Pip4p2 (Type 2 phosphatidylinositol 4,5-bisphosphate 4-phosphatase), Mus musculus [Q9CZX7]

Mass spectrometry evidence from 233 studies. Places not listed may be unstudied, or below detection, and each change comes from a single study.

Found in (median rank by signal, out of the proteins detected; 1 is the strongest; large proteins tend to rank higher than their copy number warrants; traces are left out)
* pancreatic cancer cells  rank 1000 of 7100 (1 study)
* cancer-associated fibroblasts  rank 1000 of 5500 (1 study)
* 3T3-L1 adipocytes  rank 940 of 3000 (1 study)
* intestinal epithelial cells  rank 1500 of 7300 (1 study)
* muscle stem cells  rank 1500 of 6900 (1 study)
* hepatoma cells  rank 1700 of 8600 (1 study)
* quadriceps muscle  rank 1300 of 4700 (2 studies, 1200 to 1400)
* glomerulus  rank 1800 of 7400 (2 studies, 1600 to 1900)
* tenocytes  rank 1800 of 6200 (1 study)
* C2C12 myotubes  rank 1400 of 3700 (4 studies, 1100 to 2600)
* Hepa 1-6 cells  rank 2100 of 7800 (1 study)
* primary neurons  rank 2300 of 9200 (1 study)
* primary myoblasts  rank 1800 of 5000 (2 studies, 910 to 2700)
* embryonic fibroblasts  rank 2100 of 6400 (18 studies, middle half 1900 to 2300)
* pulmonary artery smooth muscle cells  rank 1300 of 2200 (1 study)
* splenic red pulp macrophages  rank 2200 of 6400 (1 study)
* MEF cells  rank 1900 of 5100 (1 study)
* nucleus pulposus  rank 1800 of 4300 (1 study)
* gonadal white adipocytes  rank 2500 of 7600 (1 study)
* C2C12 cells  rank 2200 of 6100 (2 studies, 2000 to 2500)
* GT1-7 cells  rank 1700 of 3700 (1 study)
* kidney glomerulus  rank 2800 of 8800 (1 study)
* calvarial osteoblasts  rank 2100 of 4800 (1 study)
* cultured microglia  rank 2600 of 7000 (1 study)
* IMG microglial cells  rank 2700 of 7700 (2 studies, 2700 to 2800)
* head  rank 2400 of 5800 (1 study)
* osteoclasts  rank 1900 of 3400 (1 study)
* AML12 cells  rank 2500 of 5800 (2 studies, 2400 to 2600)
* neural stem cells  rank 2600 of 6500 (2 studies, 2500 to 2800)
* B16-F10 cells  rank 2800 of 7400 (1 study)
* posterior presomitic mesoderm  rank 2800 of 7400 (1 study)
* embryo  rank 2500 of 5700 (1 study)
* cortical cultures  rank 2100 of 4200 (1 study)
* B16 cells  rank 2500 of 5600 (1 study)
* immortalized bone marrow-derived macrophages  rank 2000 of 3500 (3 studies, 2000 to 3700)
* pancreatic cancer organoids  rank 2400 of 5100 (1 study)
* pancreatic epithelial cells  rank 2400 of 5400 (1 study)
* NCU10K cells  rank 2000 of 3600 (1 study)
* podocytes  rank 2500 of 5500 (2 studies, 2300 to 2800)
* BV-2 cells  rank 3100 of 8100 (1 study)
* cortical cultures (Mus musculus with Human alphaherpesvirus 1)  rank 2200 of 4100 (1 study)
* peritoneal macrophages  rank 2800 of 6800 (1 study)
* hippocampal neurons  rank 3000 of 7300 (2 studies, 1700 to 4200)
* lymph node fibroblastic reticular cells  rank 1800 of 2800 (1 study)
* cortex  rank 2900 of 6700 (1 study)
* somites  rank 3100 of 7500 (1 study)
* anterior presomitic mesoderm  rank 3100 of 7500 (1 study)
* cerebral cortex  rank 3000 of 7100 (4 studies, 2600 to 5400)
* mast cells  rank 2900 of 6600 (1 study)
* hippocampus  rank 3000 of 6700 (8 studies, middle half 2700 to 3200)
* cortical neurons  rank 2900 of 6000 (5 studies, 1800 to 4900)
* ovary  rank 3100 of 6900 (2 studies, 2100 to 4100)
* colon  rank 3600 of 9400 (2 studies, 2100 to 5100)
* mIMCD-3 cells  rank 2700 of 5100 (2 studies, 2200 to 3200)
* cortical astrocytes  rank 3100 of 6500 (1 study)
* E0771 cells  rank 3000 of 6000 (1 study)
* macrophages  rank 2800 of 5500 (2 studies, 2400 to 3200)
* cardiac outflow tract  rank 3000 of 6200 (1 study)
* heart  rank 2700 of 4900 (9 studies, middle half 2600 to 2900)
* dorsal root ganglion  rank 3400 of 7900 (3 studies, 3000 to 3500)
* spinal cord stem cell cultures  rank 2700 of 4900 (1 study)
* reprogrammed hepatocytes  rank 2400 of 3800 (1 study)
* liver sinusoidal endothelial cells  rank 3200 of 6500 (1 study)
* soleus muscle  rank 2900 of 5100 (2 studies, 2400 to 3400)
* pancreatic islets  rank 3500 of 7200 (4 studies, 3100 to 3700)
* induced regulatory T cells  rank 2500 of 3800 (1 study)
* lung  rank 3700 of 7900 (5 studies, 3300 to 5000)
* colon epithelium (Mus musculus with Citrobacter rodentium)  rank 3300 of 6300 (1 study)
* cortico-hippocampal neurons  rank 2600 of 4000 (1 study)
* fibroblasts  rank 3300 of 6400 (2 studies, 3200 to 3500)
* left ventricle  rank 2900 of 4900 (3 studies, 2900 to 3400)
* hypothalamus  rank 3400 of 6700 (4 studies, 1900 to 4000)
* kidney tubules  rank 3400 of 6600 (1 study)
* cardiomyocytes  rank 3200 of 5800 (2 studies, 2600 to 3800)
* hematopoietic progenitor cells  rank 3500 of 6600 (1 study)
* liver endothelial cells  rank 2700 of 4100 (1 study)
* spinal cord neural stem cells  rank 3200 of 5400 (1 study)
* kidney  rank 3600 of 7100 (6 studies, 2700 to 4800)
* embryonic stem cells  rank 3400 of 6100 (5 studies, 2600 to 5400)
* neocortex  rank 3200 of 5100 (1 study)
* Ba/F3 cells  rank 3300 of 5700 (1 study)
* peritoneal exudate cells  rank 3000 of 4700 (1 study)
* blastocyst  rank 3100 of 5100 (2 studies, 2200 to 4100)
* microglia  rank 3600 of 6500 (4 studies, 530 to 3900)
* right ventricle  rank 3100 of 5000 (2 studies, 3000 to 3300)
* corpus callosum  rank 3000 of 4500 (1 study)
* gastruloids  rank 3300 of 5500 (1 study)
* bone marrow-derived macrophages  rank 3600 of 6300 (6 studies, 1300 to 4600)
* bEnd.3 cells  rank 3300 of 5300 (2 studies, 3200 to 3400)
* NIH-3T3 cells  rank 3100 of 4900 (1 study)
* heart left ventricle  rank 3100 of 4700 (2 studies, 2700 to 3500)
* cerebellum  rank 3700 of 6600 (3 studies, 2500 to 4600)
* ML-1 cells  rank 3800 of 7000 (1 study)
* visceral adipose tissue  rank 4300 of 8700 (1 study)
* left atrium  rank 3300 of 5300 (2 studies, 3300 to 3400)
* spinal cord  rank 3900 of 6900 (1 study)
* diaphragm  rank 3700 of 6100 (1 study)
* subcutaneous adipose tissue  rank 4400 of 8700 (1 study)
* right atrium  rank 3500 of 5500 (2 studies)
* N9 microglia  rank 3800 of 6300 (1 study)
* pancreas  rank 4100 of 7400 (2 studies, 3600 to 4600)
* CD8+ T cells  rank 4200 of 7700 (3 studies, 3900 to 5300)
* subcutaneous white adipose tissue  rank 4000 of 6900 (2 studies, 3900 to 4000)
* striatum  rank 4100 of 7200 (4 studies, 2400 to 6100)
* brown adipose tissue  rank 4100 of 7000 (2 studies, 3600 to 4600)
* preosteoclasts  rank 3700 of 5600 (1 study)
* skin fibroblasts  rank 3600 of 5400 (1 study)
* thalamus  rank 4700 of 8800 (1 study)
* γδT17 cells  rank 3900 of 6100 (1 study)
* glomeruli  rank 5000 of 9700 (1 study)
* brain  rank 4500 of 7700 (8 studies, middle half 3700 to 4900)
* NSC-34 cells  rank 4100 of 6300 (1 study)
* MIN6 cells  rank 4700 of 8300 (1 study)
* thoracic aorta  rank 4600 of 7900 (1 study)
* Neuro-2a cells  rank 4400 of 7200 (2 studies, 4000 to 4800)
* colon epithelial cells  rank 4100 of 6200 (2 studies, 2900 to 5400)
* prefrontal cortex  rank 4200 of 6400 (1 study)
* spleen  rank 4900 of 8300 (3 studies, 4500 to 5100)
* liver  rank 4600 of 7400 (11 studies, middle half 3800 to 5100)
* blood progenitor cells  rank 5000 of 8300 (1 study)
* thymus  rank 5000 of 7900 (2 studies, 5000 to 5100)
* testis  rank 5200 of 7800 (2 studies, 4700 to 5600)

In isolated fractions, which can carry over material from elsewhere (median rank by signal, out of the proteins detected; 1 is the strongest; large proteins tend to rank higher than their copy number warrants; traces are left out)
* B16-F1 cells, extracellular vesicles  rank 100 of 1500 (1 study)
* B16-F1R2 cells, extracellular vesicles  rank 120 of 1500 (1 study)
* B16-F10 cells, extracellular vesicles  rank 130 of 1400 (2 studies, 120 to 140)
* B16-F10 cells, protein aggregates  rank 140 of 1400 (1 study)
* RAW264.7 cells, phagosomes  rank 640 of 2800 (1 study)
* E0771 LM2 cells, plasma membrane  rank 840 of 3300 (1 study)
* small intestinal epithelial cells, membranes  rank 1200 of 6400 (1 study)
* C2C12 cells, nucleus  rank 1700 of 5800 (1 study)
* bone marrow, membranes  rank 2300 of 8900 (1 study)

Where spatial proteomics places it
* plasma membrane  cortical neurons, primary neurons
* lysosome  E14TG2a cells

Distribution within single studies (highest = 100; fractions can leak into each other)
* cultured microglia 100, BV-2 cells 78, microglia 39
* dorsal root ganglion 100, dorsal spinal cord 40, paw skin 32

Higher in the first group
* activated vs naive, in primary B cells from mouse lymph nodes: 4.2-fold (n=3)
* TLR9 ligand added vs none, in Rock1 knockout B cells stimulated with anti-IgM and anti-CD40, in splenic CD23+ B cells from mice, purified and stimulated in vitro: 1.4-fold (n=4)
* blastocyst vs full-grown oocyte, in blastocysts from C57BL/6J female x PWK/PhJ male mice, cultured in vitro from 8-cell embryos vs full-grown oocytes of C57BL/6J female mice: quantified only in Blastocyst (n=2)
* wild-type C. rodentium-attached cells (6 dpi) vs uninfected, in EpCAM+ colonic epithelial cells sorted from distal colon of C57BL/6 mice: 1.4-fold (n=3)
* CRM12 C. rodentium-attached cells (6 dpi) vs uninfected, in EpCAM+ colonic epithelial cells sorted from distal colon of C57BL/6 mice: 1.4-fold (n=3)
* lysolecithin lesion at 7 dpi vs no injection, in corpus callosum of mice: 1.5-fold (n=4)
* Usp30 knockout vs wild type, both restimulated with anti-CD3 for 4.5 h, in in vitro activated cytotoxic T lymphocytes from mouse, maintained in IL-2: 2-fold (n=4)
* CYLD-deficient vs wild-type, day 3 of reprogramming, in mouse embryonic fibroblasts and early iPSC colonies during reprogramming with Yamanaka factors: 1.7-fold (n=3)
* 72 h vs 0 h, in mouse embryonic stem cell-derived gastruloids: quantified only in 72 h (n=3)
* CCl4 vs olive oil control, in liver of male C57BL/6 mice: 1.3-fold (n=3)
* liver-specific Lonp1 knockout vs wild type, in liver of mice: 1.9-fold (n=3)
* high-fat diet vs normal chow diet, in liver of mice: 1.9-fold (n=8)
* 450 mOsm/l medium vs 350 mOsm/l control, both at 37 °C, in quiescent primary lung fibroblasts from mice, grown to confluence in culture: 1.3-fold (n=2)
* IgE and IL-4 vs untreated, in cultured primary mouse mast cells: 1.5-fold (n=4)
* valinomycin vs vehicle, in mouse NIH-3T3 fibroblasts: quantified only in Valinomycin (n=3)
* beta-cell Vps41 knockout vs floxed control, in pancreatic islets of female mice: 2.2-fold (n=3)
* Pkp2 conditional knockout vs control, in right ventricle of mice: 1.4-fold (n=5)
* hypoxia vs normoxia, wild type, in murine T cells: 2-fold (n=4)

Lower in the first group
* MYCi361 vs untreated, both activated, in primary B cells from mouse lymph nodes: 1.6-fold (n=3)
* LPS and IL-4 (24 h) vs naive, in CD19+ B cells sorted from lymph nodes of adult C57BL/6 mice: 3.3-fold (n=3)
* anti-CD40 + IL-4 (40 h) vs naive, in B cells purified from lymph nodes of adult C57BL/6 mice: 3.2-fold (n=3)
* anti-IgM + anti-CD40 (40 h) vs naive, in B cells purified from lymph nodes of adult C57BL/6 mice: 2.5-fold (n=3)
* anti-IgM + anti-CD40 + IL-4 (40 h) vs naive, in B cells purified from lymph nodes of adult C57BL/6 mice: 2-fold (n=3)
* anti-IgM + IL-4 (40 h) vs naive, in B cells purified from lymph nodes of adult C57BL/6 mice: 1.9-fold (n=3)
* day 3 vs day 0 of reprogramming, wild-type, in mouse embryonic fibroblasts and early iPSC colonies during reprogramming with Yamanaka factors: 1.6-fold (n=3)
* heterozygous Chchd10 mutant knock-in vs wild type, in heart tissue of mice: 1.6-fold (n=4)
* LPS (24 h) vs untreated, in Kdm5b knockout cells, in immortalized adult-derived mouse microglial (IMG) cells: 1.5-fold (n=3)
* NPLC0393 vs no NPLC0393, both with CCl4, in liver of male C57BL/6 mice: 1.4-fold (n=3)
* IFN-γ activation vs resting, in phagosomes isolated from RAW264.7 mouse macrophages: 3.7-fold (n=3)

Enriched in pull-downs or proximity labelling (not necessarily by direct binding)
* 10 µM sterculic acid vs vehicle, both after 100 ng/mL LPS for 24 h, in streptavidin pull-downs of biotin-tetrazine clicked proteins from mouse DC2.4 dendritic cells: 2.6-fold (n=3)
* LysoTag lysosome IP vs mock IP, wild-type VPS35, in anti-HA pull-downs from immortalized mouse embryonic fibroblasts: 30-fold (n=6)
* LysoTag lysosome IP vs mock IP, VPS35 D620N, in anti-HA pull-downs from immortalized mouse embryonic fibroblasts: 34-fold (n=6)
* LysoTag lysosome IP vs mock IP, in anti-HA pull-downs from homozygous VPS35 D620N knock-in mouse embryonic fibroblasts: 19-fold (n=6)
* TMEM192-3xHA Lyso-IP vs TMEM192-2xFlag control IP, in lysosomal immunoprecipitates from doxycycline-inducible Cas9 mouse embryonic fibroblasts expressing TMEM192 tags: 3.6-fold (n=4)
* hydroxylamine-treated vs no-hydroxylamine control, untreated cells, in acyl-biotin exchange pull-downs from immortalized mouse bone marrow-derived macrophages: quantified only in untreated HA+ (n=3)
* hydroxylamine-treated vs no-hydroxylamine control, LPS-stimulated cells, in acyl-biotin exchange pull-downs from immortalized mouse bone marrow-derived macrophages: quantified only in LPS HA+ (n=3)
* LysoTag (L+) lysosome IP vs control (L-) IP, in lysosome immunoprecipitates from liver of adult mice: 48-fold (n=3)
* TMEM192-3xHA anti-HA LysoIP vs untagged background, cells without human APOE, in anti-HA lysosome immunoprecipitates from mouse Neuro-2a neuroblastoma cells: 22-fold (n=3)
* TMEM192-3xHA anti-HA LysoIP vs untagged background, cells expressing human APOE3, in anti-HA lysosome immunoprecipitates from mouse Neuro-2a neuroblastoma cells: 37-fold (n=3)
* TMEM192-3xHA anti-HA LysoIP vs untagged background, cells expressing human APOE4, in anti-HA lysosome immunoprecipitates from mouse Neuro-2a neuroblastoma cells: 94-fold (n=3)

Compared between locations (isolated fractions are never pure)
* MoVes vs large EVs, in extracellular vesicles from mouse 4T1 breast cancer cells: 1.5-fold higher (n=3)
* dorsal spinal cord vs dorsal root ganglia, in Mus musculus: 2.4-fold lower (n=6)
* podocytes vs endothelial cells, in Mus musculus: 2.7-fold higher (n=5)

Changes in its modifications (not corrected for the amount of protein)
* S10 phosphorylation (Q9CZX7): insulin (100 nM, 10 min) vs no insulin, in control cells, in mouse 3T3-L1 adipocytes differentiated in culture: 3.1-fold lower (n=6)
* S10 phosphorylation (Q9CZX7): dexamethasone vs untreated, both unstimulated, in mouse 3T3-L1 adipocytes differentiated in culture: 6.7-fold lower (n=4)
* S10 phosphorylation (Q9CZX7): HBSS starvation (1 h) vs fed DMEM, in ULK1-re-expressing cells, in ULK1/ULK2 double knockout mouse embryonic fibroblasts: 1.7-fold lower (n=5)
* S134 phosphorylation (Q9CZX7): human ULK1 re-expression vs vector control, both starved in HBSS, in ULK1/ULK2 double knockout mouse embryonic fibroblasts: 6.2-fold higher (n=5)
* S16 phosphorylation (Q9CZX7): insulin (100 nM, 10 min) vs no insulin, in control cells, in mouse 3T3-L1 adipocytes differentiated in culture: 3.2-fold lower (n=6)
* S16 phosphorylation (Q9CZX7): TNF vs untreated, both insulin-stimulated, in mouse 3T3-L1 adipocytes differentiated in culture: 2.4-fold higher (n=4)
* S18 phosphorylation (Q9CZX7): dexamethasone vs untreated, both insulin-stimulated, in mouse 3T3-L1 adipocytes differentiated in culture: 5-fold lower (n=4)
* S18 phosphorylation (Q9CZX7): dexamethasone vs untreated, both unstimulated, in mouse 3T3-L1 adipocytes differentiated in culture: 3.6-fold lower (n=4)
* T89 phosphorylation (Q9CZX7): chronic insulin vs untreated, both insulin-stimulated, in mouse 3T3-L1 adipocytes differentiated in culture: 2.5-fold lower (n=4)
* T89 phosphorylation (Q9CZX7): dexamethasone vs untreated, both insulin-stimulated, in mouse 3T3-L1 adipocytes differentiated in culture: 2.6-fold lower (n=4)
* T89 phosphorylation (Q9CZX7): TNF vs untreated, both insulin-stimulated, in mouse 3T3-L1 adipocytes differentiated in culture: 1.7-fold lower (n=4)
* T89 phosphorylation (Q9CZX7): dexamethasone vs untreated, both unstimulated, in mouse 3T3-L1 adipocytes differentiated in culture: 3.1-fold lower (n=4)
* Y28 phosphotyrosine (Q9CZX7): Fgfr2 lacking exon 18 vs full-length Fgfr2, in mouse NMuMG mammary epithelial cells stably expressing the indicated construct: 4.1-fold lower (n=3)